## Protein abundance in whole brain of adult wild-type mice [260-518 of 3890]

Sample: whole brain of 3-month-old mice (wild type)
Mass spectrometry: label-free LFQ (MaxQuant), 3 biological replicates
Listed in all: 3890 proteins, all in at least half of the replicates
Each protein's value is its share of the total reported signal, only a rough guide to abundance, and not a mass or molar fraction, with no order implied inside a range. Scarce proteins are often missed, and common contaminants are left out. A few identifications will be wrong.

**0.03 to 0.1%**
{"Gene": "Aak1", "Protein id": "Q3UHJ0", "Description": "AP2-associated protein kinase 1"}
{"Gene": "Aars1", "Protein id": "Q8BGQ7", "Description": "Alanine--tRNA ligase, cytoplasmic"}
{"Gene": "Acadl", "Protein id": "P51174", "Description": "Long-chain specific acyl-CoA dehydrogenase, mitochondrial"}
{"Gene": "Acsbg1", "Protein id": "Q99PU5", "Description": "Long-chain-fatty-acid--CoA ligase ACSBG1"}
{"Gene": "Acsl6", "Protein id": "Q91WC3", "Description": "Long-chain-fatty-acid--CoA ligase 6"}
{"Gene": "Actn4", "Protein id": "P57780", "Description": "Alpha-actinin-4"}
{"Gene": "Actr1b", "Protein id": "Q8R5C5", "Description": "Beta-centractin"}
{"Gene": "Actr2", "Protein id": "P61161", "Description": "Actin-related protein 2"}
{"Gene": "Actr3", "Protein id": "Q99JY9", "Description": "Actin-related protein 3"}
{"Gene": "Add2", "Protein id": "Q9QYB8", "Description": "Beta-adducin"}
{"Gene": "Adh5", "Protein id": "P28474", "Description": "Alcohol dehydrogenase class-3"}
{"Gene": "Ak1", "Protein id": "Q9R0Y5", "Description": "Adenylate kinase isoenzyme 1"}
{"Gene": "Akr1a1", "Protein id": "Q9JII6", "Description": "Aldo-keto reductase family 1 member A1"}
{"Gene": "Akr1b1", "Protein id": "P45376", "Description": "Aldo-keto reductase family 1 member B1"}
{"Gene": "Aldh1l1", "Protein id": "Q8R0Y6", "Description": "Cytosolic 10-formyltetrahydrofolate dehydrogenase"}
{"Gene": "Aldh2", "Protein id": "P47738", "Description": "Aldehyde dehydrogenase, mitochondrial"}
{"Gene": "Aldh6a1", "Protein id": "Q9EQ20", "Description": "Methylmalonate-semialdehyde/malonate-semialdehyde dehydrogenase [acylating], mitochondrial"}
{"Gene": "Ank3", "Protein id": "S4R2K9", "Description": "Ankyrin-3"}
{"Gene": "Ap1b1", "Protein id": "O35643", "Description": "AP-1 complex subunit beta-1"}
{"Gene": "Arhgdia", "Protein id": "Q99PT1", "Description": "Rho GDP-dissociation inhibitor 1"}
{"Gene": "Arpc1a", "Protein id": "Q9R0Q6", "Description": "Actin-related protein 2/3 complex subunit 1A"}
{"Gene": "Arpc2", "Protein id": "Q9CVB6", "Description": "Actin-related protein 2/3 complex subunit 2"}
{"Gene": "Arpc4", "Protein id": "P59999", "Description": "Actin-related protein 2/3 complex subunit 4"}
{"Gene": "Atp2b3", "Protein id": "Q0VF55", "Description": "ATPase, Ca++ transporting, plasma membrane 3"}
{"Gene": "Atp2b4", "Protein id": "Q6Q477", "Description": "Plasma membrane calcium-transporting ATPase 4"}
{"Gene": "Atp5f1d", "Protein id": "Q9D3D9", "Description": "ATP synthase F(1) complex subunit delta, mitochondrial"}
{"Gene": "Atp5if1", "Protein id": "O35143", "Description": "ATPase inhibitor, mitochondrial"}
{"Gene": "Atp5me", "Protein id": "Q06185", "Description": "ATP synthase F(0) complex subunit e, mitochondrial"}
{"Gene": "Atp5mf", "Protein id": "P56135", "Description": "ATP synthase F(0) complex subunit f, mitochondrial"}
{"Gene": "Atp5mg", "Protein id": "Q9CPQ8", "Description": "ATP synthase F(0) complex subunit g, mitochondrial"}
{"Gene": "Atp5pf", "Protein id": "P97450", "Description": "ATP synthase peripheral stalk subunit F6, mitochondrial"}
{"Gene": "Atp6v1d", "Protein id": "P57746", "Description": "V-type proton ATPase subunit D"}
{"Gene": "Atp6v1f", "Protein id": "Q9D1K2", "Description": "V-type proton ATPase subunit F"}
{"Gene": "Baiap2", "Protein id": "Q8BKX1", "Description": "BAR/IMD domain-containing adapter protein 2"}
{"Gene": "Bcan", "Protein id": "Q61361", "Description": "Brevican core protein"}
{"Gene": "Ca2", "Protein id": "P00920", "Description": "Carbonic anhydrase 2"}
{"Gene": "Cadm2", "Protein id": "Q8BLQ9", "Description": "Cell adhesion molecule 2"}
{"Gene": "Cadm3", "Protein id": "Q99N28", "Description": "Cell adhesion molecule 3"}
{"Gene": "Calb1", "Protein id": "P12658", "Description": "Calbindin"}
{"Gene": "Camk2d", "Protein id": "E9Q1V9", "Description": "Calcium/calmodulin-dependent protein kinase type II subunit delta"}
{"Gene": "Camk2g", "Protein id": "Q923T9", "Description": "Calcium/calmodulin-dependent protein kinase type II subunit gamma"}
{"Gene": "Camkv", "Protein id": "Q3UHL1", "Description": "CaM kinase-like vesicle-associated protein"}
{"Gene": "Canx", "Protein id": "P35564", "Description": "Calnexin"}
{"Gene": "Cap1", "Protein id": "P40124", "Description": "Adenylyl cyclase-associated protein 1"}
{"Gene": "Cap2", "Protein id": "Q9CYT6", "Description": "Adenylyl cyclase-associated protein 2"}
{"Gene": "Capza2", "Protein id": "P47754", "Description": "F-actin-capping protein subunit alpha-2"}
{"Gene": "Capzb", "Protein id": "P47757", "Description": "F-actin-capping protein subunit beta"}
{"Gene": "Cbr1", "Protein id": "P48758", "Description": "Carbonyl reductase [NADPH] 1"}
{"Gene": "Cct3", "Protein id": "P80318", "Description": "T-complex protein 1 subunit gamma"}
{"Gene": "Cct4", "Protein id": "P80315", "Description": "T-complex protein 1 subunit delta"}
{"Gene": "Cct5", "Protein id": "P80316", "Description": "T-complex protein 1 subunit epsilon"}
{"Gene": "Cct7", "Protein id": "P80313", "Description": "T-complex protein 1 subunit eta"}
{"Gene": "Cct8", "Protein id": "P42932", "Description": "T-complex protein 1 subunit theta"}
{"Gene": "Cend1", "Protein id": "Q9JKC6", "Description": "Cell cycle exit and neuronal differentiation protein 1"}
{"Gene": "Cisd1", "Protein id": "Q91WS0", "Description": "CDGSH iron-sulfur domain-containing protein 1"}
{"Gene": "Cldn11", "Protein id": "Q60771", "Description": "Claudin-11"}
{"Gene": "Clta", "Protein id": "O08585", "Description": "Clathrin light chain A"}
{"Gene": "Cmpk1", "Protein id": "Q9DBP5", "Description": "UMP-CMP kinase"}
{"Gene": "Cntnap1", "Protein id": "O54991", "Description": "Contactin-associated protein 1"}
{"Gene": "Coro1a", "Protein id": "O89053", "Description": "Coronin-1A"}
{"Gene": "Cox5b", "Protein id": "P19536", "Description": "Cytochrome c oxidase subunit 5B, mitochondrial"}
{"Gene": "Cox6a1", "Protein id": "P43024", "Description": "Cytochrome c oxidase subunit 6A1, mitochondrial"}
{"Gene": "Cox6b1", "Protein id": "P56391", "Description": "Cytochrome c oxidase subunit 6B1"}
{"Gene": "Cox6c", "Protein id": "Q9CPQ1", "Description": "Cytochrome c oxidase subunit 6C"}
{"Gene": "Cplx1", "Protein id": "P63040", "Description": "Complexin-1"}
{"Gene": "Crym", "Protein id": "O54983", "Description": "Ketimine reductase mu-crystallin"}
{"Gene": "Cse1l", "Protein id": "Q9ERK4", "Description": "Exportin-2"}
{"Gene": "Ctbp1", "Protein id": "O88712", "Description": "C-terminal-binding protein 1"}
{"Gene": "Ctnna2", "Protein id": "Q61301", "Description": "Catenin alpha-2"}
{"Gene": "Ctnnb1", "Protein id": "Q02248", "Description": "Catenin beta-1"}
{"Gene": "Dbn1", "Protein id": "Q9QXS6", "Description": "Drebrin"}
{"Gene": "Dclk1", "Protein id": "Q9JLM8", "Description": "Serine/threonine-protein kinase DCLK1"}
{"Gene": "Dctn1", "Protein id": "O08788", "Description": "Dynactin subunit 1"}
{"Gene": "Dctn2", "Protein id": "Q99KJ8", "Description": "Dynactin subunit 2"}
{"Gene": "Ddt", "Protein id": "O35215", "Description": "D-dopachrome decarboxylase"}
{"Gene": "Dlg2", "Protein id": "Q91XM9", "Description": "Disks large homolog 2"}
{"Gene": "Dlst", "Protein id": "Q9D2G2", "Description": "Dihydrolipoyllysine-residue succinyltransferase component of 2-oxoglutarate dehydrogenase complex, mitochondrial"}
{"Gene": "Dnajc6", "Protein id": "Q80TZ3", "Description": "Auxilin"}
{"Gene": "Dnm3", "Protein id": "Q8BZ98", "Description": "Dynamin-3"}
{"Gene": "Dpp6", "Protein id": "Q9Z218", "Description": "A-type potassium channel modulatory protein DPP6"}
{"Gene": "Dpysl4", "Protein id": "O35098", "Description": "Dihydropyrimidinase-related protein 4"}
{"Gene": "Dpysl5", "Protein id": "Q9EQF6", "Description": "Dihydropyrimidinase-related protein 5"}
{"Gene": "Dstn", "Protein id": "Q9R0P5", "Description": "Destrin"}
{"Gene": "Dynll2", "Protein id": "Q9D0M5", "Description": "Dynein light chain 2, cytoplasmic"}
{"Gene": "Eef1g", "Protein id": "Q9D8N0", "Description": "Elongation factor 1-gamma"}
{"Gene": "Efhd2", "Protein id": "Q9D8Y0", "Description": "EF-hand domain-containing protein D2"}
{"Gene": "Ehd3", "Protein id": "Q9QXY6", "Description": "EH domain-containing protein 3"}
{"Gene": "Eif4a1", "Protein id": "P60843", "Description": "Eukaryotic initiation factor 4A-I"}
{"Gene": "Epb41l1", "Protein id": "Q9Z2H5", "Description": "Band 4.1-like protein 1"}
{"Gene": "Esd", "Protein id": "Q9R0P3", "Description": "S-formylglutathione hydrolase"}
{"Gene": "Etfa", "Protein id": "Q99LC5", "Description": "Electron transfer flavoprotein subunit alpha, mitochondrial"}
{"Gene": "Etfb", "Protein id": "Q9DCW4", "Description": "Electron transfer flavoprotein subunit beta"}
{"Gene": "Fabp3", "Protein id": "P11404", "Description": "Fatty acid-binding protein, heart"}
{"Gene": "Fabp5", "Protein id": "Q05816", "Description": "Fatty acid-binding protein 5"}
{"Gene": "Gap43", "Protein id": "P06837", "Description": "Neuromodulin"}
{"Gene": "Glo1", "Protein id": "Q9CPU0", "Description": "Lactoylglutathione lyase"}
{"Gene": "Gnaq", "Protein id": "P21279", "Description": "Guanine nucleotide-binding protein G(q) subunit alpha"}
{"Gene": "Gnb1", "Protein id": "P62874", "Description": "Guanine nucleotide-binding protein G(I)/G(S)/G(T) subunit beta-1"}
{"Gene": "Gng2", "Protein id": "P63213", "Description": "Guanine nucleotide-binding protein G(I)/G(S)/G(O) subunit gamma-2"}
{"Gene": "Gphn", "Protein id": "Q8BUV3", "Description": "Gephyrin"}
{"Gene": "Gpm6a", "Protein id": "P35802", "Description": "Neuronal membrane glycoprotein M6-a"}
{"Gene": "Gria2", "Protein id": "P23819", "Description": "Glutamate receptor 2"}
{"Gene": "Gstm5", "Protein id": "P48774", "Description": "Glutathione S-transferase Mu 5"}
{"Gene": "Hadha", "Protein id": "Q8BMS1", "Description": "Trifunctional enzyme subunit alpha, mitochondrial"}
{"Gene": "Hadhb", "Protein id": "Q99JY0", "Description": "Trifunctional enzyme subunit beta, mitochondrial"}
{"Gene": "Hmgb1", "Protein id": "P63158", "Description": "High mobility group protein B1"}
{"Gene": "Hnrnpa1", "Protein id": "P49312", "Description": "Heterogeneous nuclear ribonucleoprotein A1"}
{"Gene": "Hnrnpd", "Protein id": "Q60668", "Description": "Heterogeneous nuclear ribonucleoprotein D0"}
{"Gene": "Hnrnph1", "Protein id": "O35737", "Description": "Heterogeneous nuclear ribonucleoprotein H"}
{"Gene": "Hnrnpl", "Protein id": "Q8R081", "Description": "Heterogeneous nuclear ribonucleoprotein L"}
{"Gene": "Hnrnpu", "Protein id": "Q8VEK3", "Description": "Heterogeneous nuclear ribonucleoprotein U"}
{"Gene": "Homer1", "Protein id": "Q9Z2Y3", "Description": "Homer protein homolog 1"}
{"Gene": "Hpca", "Protein id": "P84075", "Description": "Neuron-specific calcium-binding protein hippocalcin"}
{"Gene": "Hpcal1", "Protein id": "P62748", "Description": "Hippocalcin-like protein 1"}
{"Gene": "Hpcal4", "Protein id": "Q8BGZ1", "Description": "Hippocalcin-like protein 4"}
{"Gene": "Hprt1", "Protein id": "P00493", "Description": "Hypoxanthine-guanine phosphoribosyltransferase"}
{"Gene": "Hspe1", "Protein id": "Q64433", "Description": "10 kDa heat shock protein, mitochondrial"}
{"Gene": "Hsph1", "Protein id": "Q61699", "Description": "Heat shock protein 105 kDa"}
{"Gene": "Idh2", "Protein id": "P54071", "Description": "Isocitrate dehydrogenase [NADP], mitochondrial"}
{"Gene": "Idh3g", "Protein id": "P70404", "Description": "Isocitrate dehydrogenase [NAD] subunit gamma 1, mitochondrial"}
{"Gene": "Igsf8", "Protein id": "Q8R366", "Description": "Immunoglobulin superfamily member 8"}
{"Gene": "Ivd", "Protein id": "Q9JHI5", "Description": "Isovaleryl-CoA dehydrogenase, mitochondrial"}
{"Gene": "Kcnab2", "Protein id": "P62482", "Description": "Voltage-gated potassium channel subunit beta-2"}
{"Gene": "Kpnb1", "Protein id": "P70168", "Description": "Importin subunit beta-1"}
{"Gene": "L1cam", "Protein id": "P11627", "Description": "Neural cell adhesion molecule L1"}
{"Gene": "Letm1", "Protein id": "Q9Z2I0", "Description": "Mitochondrial proton/calcium exchanger protein"}
{"Gene": "Lgi1", "Protein id": "Q9JIA1", "Description": "Leucine-rich glioma-inactivated protein 1"}
{"Gene": "Lonp1", "Protein id": "Q8CGK3", "Description": "Lon protease homolog, mitochondrial"}
{"Gene": "Lsamp", "Protein id": "Q8BLK3", "Description": "Limbic system-associated membrane protein"}
{"Gene": "Macf1", "Protein id": "Q9QXZ0", "Description": "Microtubule-actin cross-linking factor 1, isoforms 1/2/3/4"}
{"Gene": "Map2k1", "Protein id": "P31938", "Description": "Dual specificity mitogen-activated protein kinase kinase 1"}
{"Gene": "Mapk1", "Protein id": "P63085", "Description": "Mitogen-activated protein kinase 1"}
{"Gene": "Mapre2", "Protein id": "Q8R001", "Description": "Microtubule-associated protein RP/EB family member 2"}
{"Gene": "Mapre3", "Protein id": "Q6PER3", "Description": "Microtubule-associated protein RP/EB family member 3"}
{"Gene": "Me2", "Protein id": "Q99KE1", "Description": "NAD-dependent malic enzyme, mitochondrial"}
{"Gene": "Mif", "Protein id": "P34884", "Description": "Macrophage migration inhibitory factor"}
{"Gene": "Mog", "Protein id": "Q61885", "Description": "Myelin-oligodendrocyte glycoprotein"}
{"Gene": "Mpp2", "Protein id": "Q9WV34", "Description": "MAGUK p55 subfamily member 2"}
{"Gene": "Mtpn", "Protein id": "P62774", "Description": "Myotrophin"}
{"Gene": "Myh9", "Protein id": "Q8VDD5", "Description": "Myosin-9"}
{"Gene": "Napg", "Protein id": "Q9CWZ7", "Description": "Gamma-soluble NSF attachment protein"}
{"Gene": "Nbas", "Protein id": "E9Q411", "Description": "Protein Nbas"}
{"Gene": "Ncald", "Protein id": "Q91X97", "Description": "Neurocalcin-delta"}
{"Gene": "Nckap1", "Protein id": "P28660", "Description": "Nck-associated protein 1"}
{"Gene": "Ncl", "Protein id": "P09405", "Description": "Nucleolin"}
{"Gene": "Ndufa12", "Protein id": "Q7TMF3", "Description": "NADH dehydrogenase [ubiquinone] 1 alpha subcomplex subunit 12"}
{"Gene": "Ndufa2", "Protein id": "Q9CQ75", "Description": "NADH dehydrogenase [ubiquinone] 1 alpha subcomplex subunit 2"}
{"Gene": "Ndufa4", "Protein id": "Q62425", "Description": "Cytochrome c oxidase subunit NDUFA4"}
{"Gene": "Ndufa8", "Protein id": "Q9DCJ5", "Description": "NADH dehydrogenase [ubiquinone] 1 alpha subcomplex subunit 8"}
{"Gene": "Ndufb9", "Protein id": "Q9CQJ8", "Description": "NADH dehydrogenase [ubiquinone] 1 beta subcomplex subunit 9"}
{"Gene": "Ndufs3", "Protein id": "Q9DCT2", "Description": "NADH dehydrogenase [ubiquinone] iron-sulfur protein 3, mitochondrial"}
{"Gene": "Ndufs4", "Protein id": "Q9CXZ1", "Description": "NADH dehydrogenase [ubiquinone] iron-sulfur protein 4, mitochondrial"}
{"Gene": "Ndufv2", "Protein id": "Q9D6J6", "Description": "NADH dehydrogenase [ubiquinone] flavoprotein 2, mitochondrial"}
{"Gene": "Nipsnap1", "Protein id": "O55125", "Description": "Protein NipSnap homolog 1"}
{"Gene": "Nipsnap2", "Protein id": "O55126", "Description": "Protein NipSnap homolog 2"}
{"Gene": "Nptn", "Protein id": "P97300", "Description": "Neuroplastin"}
{"Gene": "Nrcam", "Protein id": "Q810U4", "Description": "Neuronal cell adhesion molecule"}
{"Gene": "Opcml", "Protein id": "Q6DFY2", "Description": "Opioid binding protein/cell adhesion molecule-like"}
{"Gene": "Oxct1", "Protein id": "Q9D0K2", "Description": "Succinyl-CoA:3-ketoacid coenzyme A transferase 1, mitochondrial"}
{"Gene": "Oxr1", "Protein id": "Q4KMM3", "Description": "Oxidation resistance protein 1"}
{"Gene": "Pabpc1", "Protein id": "P29341", "Description": "Polyadenylate-binding protein 1"}
{"Gene": "Pafah1b1", "Protein id": "P63005", "Description": "Platelet-activating factor acetylhydrolase IB subunit beta"}
{"Gene": "Pafah1b2", "Protein id": "Q61206", "Description": "Platelet-activating factor acetylhydrolase IB subunit alpha2"}
{"Gene": "Pak1", "Protein id": "O88643", "Description": "Serine/threonine-protein kinase PAK 1"}
{"Gene": "Pcbp1", "Protein id": "P60335", "Description": "Poly(rC)-binding protein 1"}
{"Gene": "Pclo", "Protein id": "Q9QYX7", "Description": "Protein piccolo"}
{"Gene": "Pcmt1", "Protein id": "P23506", "Description": "Protein-L-isoaspartate(D-aspartate) O-methyltransferase"}
{"Gene": "Pcp4", "Protein id": "P63054", "Description": "Calmodulin regulator protein PCP4"}
{"Gene": "Pde2a", "Protein id": "Q922S4", "Description": "cGMP-dependent 3',5'-cyclic phosphodiesterase"}
{"Gene": "Pdxk", "Protein id": "Q8K183", "Description": "Pyridoxal kinase"}
{"Gene": "Pea15", "Protein id": "Q62048", "Description": "Astrocytic phosphoprotein PEA-15"}
{"Gene": "Pfkl", "Protein id": "P12382", "Description": "ATP-dependent 6-phosphofructokinase, liver type"}
{"Gene": "Pfn1", "Protein id": "P62962", "Description": "Profilin-1"}
{"Gene": "Pfn2", "Protein id": "Q9JJV2", "Description": "Profilin-2"}
{"Gene": "Pgm1", "Protein id": "Q9D0F9", "Description": "Phosphoglucomutase-1"}
{"Gene": "Phb1", "Protein id": "P67778", "Description": "Prohibitin 1"}
{"Gene": "Phb2", "Protein id": "O35129", "Description": "Prohibitin-2"}
{"Gene": "Phf24", "Protein id": "Q80TL4", "Description": "PHD finger protein 24"}
{"Gene": "Phgdh", "Protein id": "Q61753", "Description": "D-3-phosphoglycerate dehydrogenase"}
{"Gene": "Phyhipl", "Protein id": "Q8BGT8", "Description": "Phytanoyl-CoA hydroxylase-interacting protein-like"}
{"Gene": "Pip5k1c", "Protein id": "O70161", "Description": "Phosphatidylinositol 4-phosphate 5-kinase type-1 gamma"}
{"Gene": "Pitpna", "Protein id": "P53810", "Description": "Phosphatidylinositol transfer protein alpha isoform"}
{"Gene": "Ppa1", "Protein id": "Q9D819", "Description": "Inorganic pyrophosphatase"}
{"Gene": "Ppp1cb", "Protein id": "P62141", "Description": "Serine/threonine-protein phosphatase PP1-beta catalytic subunit"}
{"Gene": "Ppp1r7", "Protein id": "Q3UM45", "Description": "Protein phosphatase 1 regulatory subunit 7"}
{"Gene": "Ppp2r2a", "Protein id": "Q6P1F6", "Description": "Serine/threonine-protein phosphatase 2A 55 kDa regulatory subunit B alpha isoform"}
{"Gene": "Ppp3r1", "Protein id": "Q63810", "Description": "Calcineurin subunit B type 1"}
{"Gene": "Prdx3", "Protein id": "P20108", "Description": "Thioredoxin-dependent peroxide reductase, mitochondrial"}
{"Gene": "Prkacb", "Protein id": "P68181", "Description": "cAMP-dependent protein kinase catalytic subunit beta"}
{"Gene": "Prkar2b", "Protein id": "P31324", "Description": "cAMP-dependent protein kinase type II-beta regulatory subunit"}
{"Gene": "Prkcb", "Protein id": "P68404", "Description": "Protein kinase C beta type"}
{"Gene": "Psat1", "Protein id": "Q99K85", "Description": "Phosphoserine aminotransferase"}
{"Gene": "Psd3", "Protein id": "E9PUC5", "Description": "PH and SEC7 domain-containing protein 3"}
{"Gene": "Ptges3", "Protein id": "Q9R0Q7", "Description": "Prostaglandin E synthase 3"}
{"Gene": "Ptprz1", "Protein id": "B9EKR1", "Description": "Receptor-type tyrosine-protein phosphatase zeta"}
{"Gene": "Pura", "Protein id": "P42669", "Description": "Transcriptional activator protein Pur-alpha"}
{"Gene": "Pygm", "Protein id": "Q9WUB3", "Description": "Glycogen phosphorylase, muscle form"}
{"Gene": "Qdpr", "Protein id": "Q8BVI4", "Description": "Dihydropteridine reductase"}
{"Gene": "Rab1", "Protein id": "Q5SW88", "Description": "Ras-related protein Rab-1A"}
{"Gene": "Rab11b", "Protein id": "P46638", "Description": "Ras-related protein Rab-11B"}
{"Gene": "Rab14", "Protein id": "Q91V41", "Description": "Ras-related protein Rab-14"}
{"Gene": "Rab2a", "Protein id": "P53994", "Description": "Ras-related protein Rab-2A"}
{"Gene": "Rab3c", "Protein id": "P62823", "Description": "Ras-related protein Rab-3C"}
{"Gene": "Rab7a", "Protein id": "P51150", "Description": "Ras-related protein Rab-7a"}
{"Gene": "Rack1", "Protein id": "P68040", "Description": "Small ribosomal subunit protein RACK1"}
{"Gene": "Ran", "Protein id": "P62827", "Description": "GTP-binding nuclear protein Ran"}
{"Gene": "Rap1b", "Protein id": "Q99JI6", "Description": "Ras-related protein Rap-1b"}
{"Gene": "Rhoa/Rhoc", "Protein id": "Q9QUI0", "Description": "Transforming protein RhoA"}
{"Gene": "Rph3a", "Protein id": "P47708", "Description": "Rabphilin-3A"}
{"Gene": "Rps3a", "Protein id": "P97351", "Description": "Small ribosomal subunit protein eS1"}
{"Gene": "Rpsa", "Protein id": "P14206", "Description": "Small ribosomal subunit protein uS2"}
{"Gene": "Rtn3", "Protein id": "Q9ES97", "Description": "Reticulon-3"}
{"Gene": "Sars1", "Protein id": "P26638", "Description": "Serine--tRNA ligase, cytoplasmic"}
{"Gene": "Scrn1", "Protein id": "Q9CZC8", "Description": "Secernin-1"}
{"Gene": "Sdhb", "Protein id": "Q9CQA3", "Description": "Succinate dehydrogenase [ubiquinone] iron-sulfur subunit, mitochondrial"}
{"Gene": "Septin11", "Protein id": "Q8C1B7", "Description": "Septin-11"}
{"Gene": "Septin3", "Protein id": "Q9Z1S5", "Description": "Neuronal-specific septin-3"}
{"Gene": "Septin6", "Protein id": "Q9R1T4", "Description": "Septin-6"}
{"Gene": "Sfpq", "Protein id": "Q8VIJ6", "Description": "Splicing factor, proline- and glutamine-rich"}
{"Gene": "Sfxn3", "Protein id": "Q91V61", "Description": "Sideroflexin-3"}
{"Gene": "Sfxn5", "Protein id": "Q925N0", "Description": "Sideroflexin-5"}
{"Gene": "Sh3glb2", "Protein id": "Q8R3V5", "Description": "Endophilin-B2"}
{"Gene": "Sirpa", "Protein id": "P97797", "Description": "Tyrosine-protein phosphatase non-receptor type substrate 1"}
{"Gene": "Skp1", "Protein id": "Q9WTX5", "Description": "S-phase kinase-associated protein 1"}
{"Gene": "Slc1a3", "Protein id": "P56564", "Description": "Excitatory amino acid transporter 1"}
{"Gene": "Slc25a22", "Protein id": "Q9D6M3", "Description": "Mitochondrial glutamate carrier 1"}
{"Gene": "Slc6a11", "Protein id": "P31650", "Description": "Sodium- and chloride-dependent GABA transporter 3"}
{"Gene": "Sncb", "Protein id": "Q91ZZ3", "Description": "Beta-synuclein"}
{"Gene": "Sod2", "Protein id": "P09671", "Description": "Superoxide dismutase [Mn], mitochondrial"}
{"Gene": "Srcin1", "Protein id": "B1AQX6", "Description": "SRC kinase-signaling inhibitor 1"}
{"Gene": "Stmn1", "Protein id": "P54227", "Description": "Stathmin"}
{"Gene": "Stx1a", "Protein id": "O35526", "Description": "Syntaxin-1A"}
{"Gene": "Suclg1", "Protein id": "Q9WUM5", "Description": "Succinate--CoA ligase [ADP/GDP-forming] subunit alpha, mitochondrial"}
{"Gene": "Sv2a", "Protein id": "Q9JIS5", "Description": "Synaptic vesicle glycoprotein 2A"}
{"Gene": "Sv2b", "Protein id": "Q8BG39", "Description": "Synaptic vesicle glycoprotein 2B"}
{"Gene": "Syngap1", "Protein id": "F6SEU4", "Description": "Ras/Rap GTPase-activating protein SynGAP"}
{"Gene": "Syt2", "Protein id": "P46097", "Description": "Synaptotagmin-2"}
{"Gene": "Tagln3", "Protein id": "Q9R1Q8", "Description": "Transgelin-3"}
{"Gene": "Tcp1", "Protein id": "P11983", "Description": "T-complex protein 1 subunit alpha"}
{"Gene": "Tln2", "Protein id": "Q71LX4", "Description": "Talin-2"}
{"Gene": "Tmod2", "Protein id": "Q9JKK7", "Description": "Tropomodulin-2"}
{"Gene": "Tmsb4x", "Protein id": "P20065", "Description": "Thymosin beta-4"}
{"Gene": "Tom1l2", "Protein id": "Q5SRX1", "Description": "TOM1-like protein 2"}
{"Gene": "Tomm70", "Protein id": "Q9CZW5", "Description": "Mitochondrial import receptor subunit TOM70"}
{"Gene": "Tpt1", "Protein id": "P63028", "Description": "Translationally-controlled tumor protein"}
{"Gene": "Tubb5", "Protein id": "P99024", "Description": "Tubulin beta-5 chain"}
{"Gene": "Txn", "Protein id": "P10639", "Description": "Thioredoxin"}
{"Gene": "Ube2n", "Protein id": "P61089", "Description": "Ubiquitin-conjugating enzyme E2 N"}
{"Gene": "Uchl1", "Protein id": "Q9R0P9", "Description": "Ubiquitin carboxyl-terminal hydrolase isozyme L1"}
{"Gene": "Uqcrb", "Protein id": "Q9D855", "Description": "Cytochrome b-c1 complex subunit 7"}
{"Gene": "Uqcrh", "Protein id": "P99028", "Description": "Cytochrome b-c1 complex subunit 6, mitochondrial"}
{"Gene": "Uqcrq", "Protein id": "Q9CQ69", "Description": "Cytochrome b-c1 complex subunit 8"}
{"Gene": "Vapa", "Protein id": "Q9WV55", "Description": "Vesicle-associated membrane protein-associated protein A"}
{"Gene": "Vat1l", "Protein id": "Q80TB8", "Description": "Synaptic vesicle membrane protein VAT-1 homolog-like"}
{"Gene": "Vdac3", "Protein id": "Q60931", "Description": "Non-selective voltage-gated ion channel VDAC3"}
{"Gene": "Vim", "Protein id": "P20152", "Description": "Vimentin"}
{"Gene": "Vps35", "Protein id": "Q9EQH3", "Description": "Vacuolar protein sorting-associated protein 35"}
{"Gene": "Wdr7", "Protein id": "Q920I9", "Description": "WD repeat-containing protein 7"}
{"Gene": "Ywhaq", "Protein id": "P68254", "Description": "14-3-3 protein theta"}